**Saccharomyces cerevisiae EKI1 (Ethanolamine kinase)**

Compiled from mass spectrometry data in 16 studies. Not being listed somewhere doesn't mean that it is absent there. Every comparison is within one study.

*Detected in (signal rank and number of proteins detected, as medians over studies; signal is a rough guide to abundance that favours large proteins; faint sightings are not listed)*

- cultured cells: #2000 of 4100 (13 studies, middle half 1600 to 2500)

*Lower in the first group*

- wild-type Saccharomyces cerevisiae cells grown in SCD medium | tunicamycin (4 h) vs untreated | 1.9× (n=4)
- wild-type Saccharomyces cerevisiae cells grown in SCD medium | tunicamycin (4 h) vs untreated, in rpn4 deletion cells | 1.6× (n=4)
- whole-cell homogenate of Saccharomyces cerevisiae (strain SSY122) cells grown in SCD medium | 2 ug/ml tunicamycin (3 h) vs untreated | quantified only in untreated (n=3)

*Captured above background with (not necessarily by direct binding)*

- cytosol fraction of Saccharomyces cerevisiae enriched for sterol-binding proteins, captured with photoreactive clickable cholesterol | UV-crosslinked photoreactive cholesterol pull-down vs non-crosslinked control | 2.8× (n=4)